# HTA1, Histone H2A.1 in Candida albicans

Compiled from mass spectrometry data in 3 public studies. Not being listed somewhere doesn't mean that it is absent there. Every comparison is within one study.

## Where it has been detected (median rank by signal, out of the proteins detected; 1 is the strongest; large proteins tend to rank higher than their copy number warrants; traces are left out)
- cultured cells  #110 of 3900 (2 studies, 89 to 120)
- bone marrow-derived macrophages (Mus musculus with Candida albicans)  #2500 of 9300 (1 study)

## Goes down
- Candida albicans cells; gid4 deletion vs wild type, 60 min copper stress: 1.9x (n=2)